Title: Os06g0705100 (Os06g0705100 protein), Oryza sativa [Q5Z8V3]

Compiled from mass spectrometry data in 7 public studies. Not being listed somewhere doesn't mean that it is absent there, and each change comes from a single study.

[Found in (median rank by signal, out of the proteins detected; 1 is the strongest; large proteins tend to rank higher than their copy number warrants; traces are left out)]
seedling	rank 260 of 4200 (1 study)
shoot	rank 1000 of 4300 (1 study)
shoot (Oryza sativa with Rhizoctonia solani)	rank 1000 of 4300 (1 study)
leaf	rank 1500 of 7500 (5 studies, 420 to 3700)

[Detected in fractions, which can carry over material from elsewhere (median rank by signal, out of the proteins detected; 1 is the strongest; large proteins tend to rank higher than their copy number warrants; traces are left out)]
shoot, extracellular vesicles (Oryza sativa with Rhizoctonia solani)	rank 740 of 3300 (1 study)
shoot, extracellular vesicles	rank 900 of 3900 (1 study)